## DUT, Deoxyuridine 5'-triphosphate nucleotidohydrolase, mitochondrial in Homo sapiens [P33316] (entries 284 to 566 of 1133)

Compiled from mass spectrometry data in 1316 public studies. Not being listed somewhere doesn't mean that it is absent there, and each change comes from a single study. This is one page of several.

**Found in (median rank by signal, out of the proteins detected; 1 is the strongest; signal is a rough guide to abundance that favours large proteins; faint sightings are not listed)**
- KYSE-270 cells  no. 1200 of 8300 (1 study)
- SK-OV-3 cells  no. 800 of 3400 (6 studies, 130 to 1800)
- frontal lobe  no. 750 of 3000 (1 study)
- NCI-H1650 cells  no. 800 of 3300 (1 study)
- NCH82 cells  no. 710 of 2600 (1 study)
- Flp-In T-REx 293 cells  no. 1300 of 8300 (1 study)
- COR-L24 cells  no. 1300 of 8500 (1 study)
- chronic lymphocytic leukemia cells  no. 860 of 3800 (3 studies, 840 to 1400)
- H1975 cells  no. 770 of 3000 (1 study)
- 1BR3-hTERT cells  no. 1200 of 7400 (1 study)
- NB1 cells  no. 1300 of 8300 (2 studies, 310 to 2300)
- SW480 and SW620 cells  no. 860 of 3700 (1 study)
- KM12SM cells  no. 1200 of 6700 (1 study)
- H4 neuroglioma cells  no. 840 of 3500 (1 study)
- HK-2 cells  no. 970 of 4600 (2 studies, 750 to 1200)
- pericytes  no. 1200 of 6500 (1 study)
- HaCaT cells (Homo sapiens with Human alphaherpesvirus 1)  no. 1100 of 5800 (1 study)
- HT-1080 cells  no. 980 of 4600 (4 studies, 890 to 1400)
- SK-N-SH cells (Homo sapiens with Severe acute respiratory syndrome coronavirus 2)  no. 980 of 4600 (1 study)
- epithelial cells  no. 770 of 2900 (1 study)
- MDA-MB-231 cells  no. 950 of 4300 (38 studies, middle half 680 to 1400)
- embryonic stem cells  no. 1200 of 7100 (6 studies, 500 to 3600)
- HCT116 cells  no. 1000 of 5100 (34 studies, middle half 880 to 1300)
- HPDE cells  no. 730 of 2500 (1 study)
- CD8+ T cells  no. 740 of 2600 (3 studies, 250 to 1000)
- Ishikawa cells  no. 1100 of 5400 (2 studies, 750 to 1400)
- teratoma  no. 860 of 3400 (1 study)
- Caki-2 cells  no. 840 of 3300 (1 study)
- MO3.13 cells  no. 660 of 2000 (3 studies, 370 to 800)
- SK-MEL-28 cells  no. 1200 of 7000 (2 studies, 850 to 1600)
- A549 cells (Homo sapiens with Severe acute respiratory syndrome coronavirus 2)  no. 940 of 4100 (4 studies, 610 to 1600)
- Caki-1 cells  no. 700 of 2200 (3 studies, 690 to 890)
- KGN cells  no. 950 of 4100 (3 studies, 520 to 1400)
- SNU-C5 cells (Homo sapiens with Escherichia coli)  no. 1400 of 9100 (1 study)
- A549 cells  no. 1200 of 6200 (30 studies, middle half 800 to 1600)
- HCT-15 cells  no. 1100 of 5900 (2 studies, 160 to 2100)
- luminal progenitor cells  no. 1100 of 5800 (1 study)
- skull  no. 970 of 4200 (2 studies, 860 to 1100)
- HUVEC  no. 1200 of 6300 (6 studies, 710 to 1700)
- UMRC-2 cells  no. 740 of 2400 (1 study)
- iPSC-derived midbrain progenitor cells  no. 1200 of 6700 (1 study)
- HFE cells  no. 620 of 1700 (1 study)
- NCI-H23 cells  no. 1100 of 5400 (2 studies, 440 to 1800)
- VL-17A cells  no. 1200 of 6100 (1 study)
- Caco-2 cells  no. 1100 of 4900 (6 studies, 480 to 3500)
- triple-negative breast cancer cells  no. 720 of 2300 (1 study)
- cerebral organoids  no. 1100 of 5100 (8 studies, middle half 810 to 1300)
- pancreatic cancer cell lines  no. 910 of 3500 (1 study)
- CHME3 cells  no. 940 of 3800 (1 study)
- ventricular zone  no. 790 of 2600 (1 study)
- Mast97 cells  no. 1400 of 8700 (1 study)
- H4 cells  no. 1100 of 5100 (1 study)
- thyroid  no. 730 of 2200 (1 study)
- SK-BR-3 cells  no. 1200 of 5600 (3 studies, 550 to 3300)
- H1944 cells  no. 810 of 2700 (1 study)
- glioblastoma cells  no. 1300 of 6400 (5 studies, 550 to 2200)
- SNU-C5 cells  no. 1400 of 8000 (1 study)
- 786-O cells  no. 690 of 1900 (2 studies, 640 to 740)
- A673 cells  no. 1200 of 5900 (2 studies, 1100 to 1300)
- MIA PaCa-2 cells  no. 1100 of 5000 (12 studies, middle half 890 to 1500)
- paraganglioma  no. 940 of 3500 (1 study)
- HK-2 cells (Homo sapiens with Severe acute respiratory syndrome coronavirus 2)  no. 1000 of 4300 (1 study)
- iPSC-derived podocytes  no. 930 of 3400 (1 study)
- SNU-423 cells  no. 1300 of 6600 (1 study)
- cartilage chondrocytes  no. 890 of 3100 (1 study)
- LS180 cells  no. 1700 of 11000 (1 study)
- peripheral blood leukemia cells  no. 1200 of 5600 (3 studies, 1200 to 1500)
- giant cell tumor of bone cells  no. 1400 of 7000 (1 study)
- neural stem cells  no. 1500 of 8400 (2 studies, 880 to 2100)
- iPSC-derived neural stem cells (Homo sapiens with Dengue virus)  no. 620 of 1500 (1 study)
- CFPAC-1 cells  no. 750 of 2200 (2 studies, 670 to 840)
- RD cells  no. 1400 of 7700 (2 studies, 1200 to 1700)
- Calu-3 cells (Homo sapiens with Severe acute respiratory syndrome coronavirus 2)  no. 1400 of 7400 (4 studies, 820 to 2300)
- N/TERT keratinocytes  no. 1100 of 4700 (1 study)
- mammary epithelial and breast cancer cell lines  no. 1100 of 4300 (1 study)
- kidney organoids  no. 1000 of 3800 (2 studies, 990 to 1000)
- iPSC-derived neural stem cells  no. 630 of 1500 (1 study)
- dermal fibroblasts  no. 1200 of 5300 (10 studies, middle half 1100 to 1700)
- NCI-H838 cells  no. 920 of 3100 (1 study)
- sperm  no. 1000 of 3800 (6 studies, 460 to 2700)
- SUIT-2 cells  no. 790 of 2300 (2 studies, 780 to 800)
- MDA-MB-435 cells  no. 740 of 2000 (1 study)
- Capan-2 cells  no. 820 of 2400 (3 studies, 740 to 1200)
- GAMG cells  no. 1400 of 7000 (2 studies, 520 to 2300)
- Huh7 xenograft tumor (Homo sapiens with Mus musculus)  no. 1100 of 4400 (1 study)
- trophoblast stem cells  no. 1200 of 5200 (2 studies, 790 to 1600)
- NCI-H2030 cells  no. 1300 of 5600 (2 studies, 550 to 2000)
- pancreatic cancer cells  no. 1300 of 6300 (3 studies, 1200 to 2600)
- cultured breast cell line  no. 1400 of 6900 (1 study)
- LNCaP cells  no. 1300 of 6000 (7 studies, 410 to 2300)
- renal proximal tubular epithelial cells (Homo sapiens with BK polyomavirus)  no. 1500 of 7500 (1 study)
- A549 cells (Homo sapiens with Influenza B virus)  no. 1200 of 5300 (1 study)
- LN-18 cells  no. 800 of 2300 (1 study)
- A549 cells (Homo sapiens with Human adenovirus C serotype 5)  no. 1300 of 5600 (1 study)
- Huh1 cells  no. 1300 of 5900 (2 studies, 840 to 1800)
- melanoma tumor  no. 890 of 2700 (1 study)
- HPAF-II cells  no. 1100 of 3800 (2 studies, 1000 to 1100)
- HepG2 cells  no. 1300 of 5800 (21 studies, middle half 830 to 1700)
- MDA-MB-415 cells  no. 1100 of 4000 (1 study)
- Huh7 cells  no. 1500 of 7300 (10 studies, middle half 1000 to 1800)
- renal proximal tubular epithelial cells  no. 1500 of 7500 (1 study)
- synovial fibroblasts  no. 1100 of 4100 (2 studies, 200 to 2000)
- RCC4 cells  no. 1400 of 6300 (1 study)
- HBEC3-KT cells  no. 1200 of 4600 (1 study)
- KCNR cells  no. 1700 of 8700 (1 study)
- lateral ganglionic eminence  no. 490 of 770 (1 study)
- PC-3 cells  no. 1400 of 6400 (9 studies, middle half 1000 to 1500)
- HFF-1 cells  no. 1200 of 4700 (4 studies, 530 to 1500)
- thoracic aorta  no. 1500 of 6800 (1 study)
- LNCaP-abl cells  no. 770 of 1900 (1 study)
- medulloblastoma tumor  no. 1600 of 8300 (1 study)
- LM2 cells  no. 1500 of 7400 (1 study)
- bone marrow reticulocytes  no. 750 of 1700 (1 study)
- skull bone marrow  no. 1200 of 4300 (1 study)
- AGS cells  no. 1300 of 5300 (3 studies, 560 to 1600)
- A1847 cells  no. 1200 of 4400 (1 study)
- H1792 cells  no. 980 of 2900 (1 study)
- breast cell lines  no. 880 of 2300 (1 study)
- kidney endothelial cells  no. 1700 of 8500 (1 study)
- iPS cells  no. 1100 of 3400 (5 studies, 270 to 1400)
- Calu-3 cells  no. 1600 of 7400 (2 studies, 1300 to 1800)
- patient-derived glioblastoma cells  no. 1200 of 4100 (1 study)
- BPH1 cells  no. 730 of 1600 (1 study)
- THP-1 macrophages  no. 1200 of 4000 (10 studies, middle half 780 to 1800)
- HPAC cells  no. 900 of 2400 (3 studies, 790 to 1100)
- dermal lymphatic endothelial cells  no. 1300 of 4600 (1 study)
- OE19 cells  no. 1100 of 3200 (1 study)
- iris  no. 980 of 2800 (1 study)
- A549-hACE2 cells (Homo sapiens with Severe acute respiratory syndrome coronavirus 2)  no. 1500 of 6700 (1 study)
- SUIT-2.028 cells  no. 780 of 1700 (1 study)
- OMM2.5 cells  no. 1100 of 3400 (1 study)
- Caco-2 cells (Homo sapiens with Severe acute respiratory syndrome coronavirus 2)  no. 1400 of 5100 (4 studies, 990 to 1600)
- MDA-MB-468 cells  no. 1400 of 5600 (5 studies, 760 to 2500)
- AsPC-1 cells  no. 1200 of 4000 (3 studies, 1000 to 1600)
- bladder cancer cell lines  no. 1300 of 4900 (1 study)
- HFF-1 cells (Homo sapiens with Monkeypox virus)  no. 1100 of 3000 (1 study)
- NCI-H292 cells  no. 870 of 2000 (1 study)
- iPSC-derived neural stem cells (Homo sapiens with Zika virus)  no. 750 of 1500 (1 study)
- bone marrow stromal stem cells  no. 1200 of 3700 (1 study)
- aortic endothelial cells  no. 1500 of 6100 (2 studies, 1400 to 1700)
- brain  no. 1300 of 4700 (5 studies, 760 to 1800)
- ovarian tumor  no. 1700 of 7300 (3 studies, 1500 to 2200)
- prostate cancer organoids  no. 1700 of 7100 (1 study)
- WPMY-1 cells  no. 1100 of 3100 (1 study)
- bone marrow mesenchymal progenitor cells  no. 1200 of 3500 (1 study)
- PSN1 cells  no. 1900 of 8900 (1 study)
- vertebra bone marrow  no. 1500 of 5400 (1 study)
- peripheral blood AML blasts  no. 1500 of 5500 (1 study)
- iPSC-derived cardiac cells  no. 1700 of 6800 (1 study)
- GP2d cells  no. 1600 of 6200 (1 study)
- skin  no. 1300 of 4200 (6 studies, 1100 to 2300)
- A549-hACE2 cells  no. 1700 of 6700 (1 study)
- jejunal mucosa  no. 1600 of 6400 (1 study)
- CHLA-266 cells  no. 1100 of 2700 (1 study)
- differentiated neural progenitor cells  no. 1600 of 5900 (1 study)
- MDA-MB-231-LM2 cells  no. 1500 of 5600 (1 study)
- MEL202 R625G-DEG cells  no. 1800 of 7900 (1 study)
- SNU-475 cells  no. 660 of 1000 (1 study)
- peripheral blood mononuclear cells  no. 1600 of 6100 (4 studies, 830 to 2100)
- thyroid gland  no. 1300 of 4000 (3 studies, 930 to 1500)
- A549 cells (Homo sapiens with Simian adenovirus Y25 with Severe acute respiratory syndrome coronavirus 2)  no. 1700 of 6400 (1 study)
- RC-K8 cells  no. 1800 of 7800 (1 study)
- craniopharyngioma  no. 1200 of 3600 (1 study)
- HepAD38 cells  no. 1400 of 4400 (1 study)
- articular chondrocytes  no. 1800 of 7200 (1 study)
- left ventricle myocardium  no. 1100 of 2800 (1 study)
- iPSC-derived dopaminergic neurons  no. 2000 of 8800 (1 study)
- colorectal tumor  no. 1500 of 5100 (4 studies, 1300 to 2000)
- CD4+CCR6+ T cells  no. 1500 of 5000 (1 study)
- testis  no. 1600 of 5700 (1 study)
- anterior lens capsule  no. 1600 of 5500 (1 study)
- BT40 cells  no. 1400 of 4600 (1 study)
- ovary  no. 1300 of 3600 (2 studies, 1000 to 1500)
- cultured cancer cells  no. 1900 of 8300 (1 study)
- iPSC-derived cardiomyocytes  no. 1600 of 6000 (7 studies, 820 to 2200)
- thymus  no. 1200 of 3100 (1 study)
- A549 cells (Homo sapiens with Influenza A virus)  no. 1800 of 7100 (4 studies, 920 to 2200)
- epidermis of skin equivalent  no. 1300 of 3700 (1 study)
- memory T cells  no. 1600 of 5500 (1 study)
- SU.86.86 cells  no. 1900 of 7900 (1 study)
- iPSC-derived endothelial cells  no. 1800 of 6700 (1 study)
- bone marrow stromal cells  no. 850 of 1600 (1 study)
- iPSC-derived astrocytes (Homo sapiens with JC polyomavirus)  no. 1900 of 7600 (1 study)
- foreskin fibroblasts  no. 1200 of 3000 (3 studies, 1100 to 3400)
- CaOV3 cells  no. 1600 of 5000 (1 study)
- THP-1 cells (Homo sapiens with Mycobacterium marinum)  no. 1200 of 3100 (1 study)
- low-grade serous ovarian carcinoma cell lines  no. 1600 of 5500 (1 study)
- regulatory T cells  no. 1200 of 3100 (1 study)
- proximal tubular epithelial cells  no. 1800 of 6400 (1 study)
- naive T cells  no. 1600 of 5400 (1 study)
- KM12C cells  no. 1800 of 6800 (1 study)
- osteosarcoma cells  no. 1900 of 7100 (1 study)
- medulla oblongata  no. 1200 of 2900 (1 study)
- meibomian gland carcinoma cells  no. 1400 of 3800 (1 study)
- oral squamous cell carcinoma tissue  no. 920 of 1700 (1 study)
- GSC456 glioblastoma stem cells  no. 1900 of 7000 (1 study)
- NUGC cells  no. 1100 of 2200 (1 study)
- subcutaneous adipose tissue  no. 1500 of 4800 (2 studies, 1300 to 1800)
- rectal cancer  no. 1400 of 4000 (1 study)
- BT-20 cells  no. 1700 of 6000 (2 studies, 1000 to 2400)
- coronary artery endothelial cells  no. 1500 of 4700 (3 studies, 1200 to 2100)
- H226 cells  no. 1300 of 3100 (1 study)
- melanoma  no. 1900 of 7300 (3 studies, 290 to 2500)
- iPSC-derived midbrain dopaminergic neurons  no. 1900 of 6800 (2 studies, 1500 to 2200)
- skin organoid epidermis  no. 1900 of 7100 (1 study)
- Huh7 cells (Homo sapiens with Severe acute respiratory syndrome coronavirus 2)  no. 1700 of 5900 (2 studies, 1700 to 1800)
- neural stem cell spheroids  no. 1200 of 2600 (1 study)
- naive pluripotent stem cells  no. 1500 of 4300 (1 study)
- breast  no. 1800 of 6600 (2 studies, 1700 to 1900)
- kidney tubules  no. 1600 of 5000 (1 study)
- iPSC-derived neurons  no. 1900 of 6900 (5 studies, 400 to 2600)
- keratinocytes  no. 1500 of 4100 (6 studies, 560 to 2400)
- MCF10A cells  no. 1500 of 4500 (10 studies, middle half 990 to 1700)
- Huh7 cells (Homo sapiens with MERS coronavirus)  no. 1900 of 6900 (1 study)
- D283 Med cells  no. 2200 of 9600 (1 study)
- jejunal enterocytes  no. 1800 of 6200 (1 study)
- pancreatic tumor  no. 2000 of 7600 (3 studies, 1300 to 2900)
- oral squamous cell carcinoma  no. 1600 of 4600 (1 study)
- aortic valve  no. 1400 of 3800 (1 study)
- RT-112 cells  no. 1200 of 2600 (2 studies, 750 to 1600)
- head and neck squamous cell carcinoma tumor  no. 2200 of 9200 (1 study)
- lung airway cells  no. 890 of 1500 (1 study)
- DKFZ-BT66 cells  no. 1800 of 5700 (1 study)
- breast tumor  no. 1600 of 4600 (5 studies, 1200 to 3200)
- monocytes  no. 1500 of 3900 (1 study)
- placenta  no. 1100 of 2000 (2 studies, 810 to 1300)
- bone marrow plasma cells  no. 1700 of 4900 (2 studies, 1500 to 1800)
- CuFi-5 cells  no. 1400 of 3700 (1 study)
- MKN cells  no. 1100 of 2200 (1 study)
- HFFF-TERT fibroblasts (Homo sapiens with Vaccinia virus)  no. 2000 of 6900 (2 studies, 1900 to 2100)
- synovial membrane  no. 2000 of 7000 (1 study)
- iPSC-derived cortical neurons  no. 1800 of 5500 (2 studies, 1200 to 2300)
- HBLAK cells  no. 1200 of 2400 (1 study)
- myocardium  no. 1800 of 6000 (1 study)
- Huh7 cells (Homo sapiens with SARS coronavirus)  no. 1900 of 6500 (1 study)
- Hs 766T cells  no. 1200 of 2400 (2 studies, 950 to 1400)
- fibroblasts (Homo sapiens with Murine respirovirus)  no. 2100 of 7300 (1 study)
- ascending colon  no. 1100 of 2300 (1 study)
- amniotic fluid cells  no. 1300 of 2700 (1 study)
- lung endothelial cells  no. 2200 of 8500 (1 study)
- lentoid bodies  no. 2200 of 8700 (1 study)
- cancer-associated fibroblasts  no. 2000 of 6700 (2 studies, 1800 to 2100)
- cerebellum  no. 1500 of 3700 (5 studies, 830 to 2100)
- myoblasts  no. 1100 of 2000 (1 study)
- Hep3B2.1-7 cells  no. 2000 of 6600 (1 study)
- hTERT-BJ-5ta fibroblasts  no. 1200 of 2300 (1 study)
- DKFZ-BT40 cells  no. 1800 of 5600 (1 study)
- CD3+ T cells  no. 1400 of 3100 (1 study)
- RMG-1 cells  no. 1200 of 2500 (1 study)
- brainstem organoids  no. 1400 of 3000 (1 study)
- OKF6/TERT1 cells  no. 1600 of 4100 (1 study)
- SiHa cells  no. 930 of 1400 (1 study)
- frontal cortex  no. 1500 of 3900 (4 studies, 870 to 2100)
- pancreatic neuroendocrine neoplasm  no. 2100 of 7000 (1 study)
- adipose-derived stem cells  no. 1400 of 3100 (1 study)
- fibroblasts  no. 2000 of 6800 (5 studies, 660 to 2900)
- mesenchymal stem cells  no. 1700 of 4800 (4 studies, 1200 to 4200)
- right atrium  no. 1800 of 5200 (2 studies, 1600 to 2000)
- RD cells (Homo sapiens with Enterovirus A71)  no. 1300 of 2600 (1 study)
- umbilical vein endothelial cells  no. 1800 of 5400 (5 studies, 890 to 2600)
- UPMD2 cells  no. 1400 of 3200 (1 study)
- astrocytes  no. 1600 of 4000 (3 studies, 320 to 2400)
- right atrial appendage  no. 1600 of 3900 (1 study)
- HFFF-TERT fibroblasts  no. 2100 of 6900 (2 studies, 2000 to 2200)
- ACH-3P cells  no. 1300 of 2600 (1 study)
- pluripotent stem cell-derived neurons  no. 1600 of 4100 (1 study)
- tumor  no. 2000 of 6200 (1 study)
- heart left ventricle  no. 1800 of 5500 (3 studies, 1700 to 2700)
- interventricular septum  no. 1800 of 5400 (1 study)
- meningioma  no. 1200 of 2100 (1 study)
- skin fibroblasts  no. 1600 of 4100 (6 studies, 740 to 2400)
- prostate tumor xenograft  no. 980 of 1500 (1 study)
- colon  no. 1700 of 4400 (6 studies, 1400 to 2600)
- heart  no. 1500 of 3500 (4 studies, 930 to 2400)
- urothelial tumoroids  no. 1600 of 3800 (1 study)
- adrenal gland  no. 2000 of 6300 (3 studies, 820 to 2300)
- left ventricle  no. 1800 of 5000 (5 studies, 1300 to 2600)
- high-grade glioma  no. 1500 of 3500 (2 studies, 1200 to 1800)
- differentiated neurons  no. 1400 of 3200 (1 study)
- peripheral blood leukocytes  no. 1600 of 4100 (1 study)
- KM12 cells  no. 1900 of 5500 (2 studies, 1600 to 2200)
- urothelial tumor cells  no. 1600 of 3700 (1 study)
- VM-Cub-1 cells  no. 1300 of 2400 (1 study)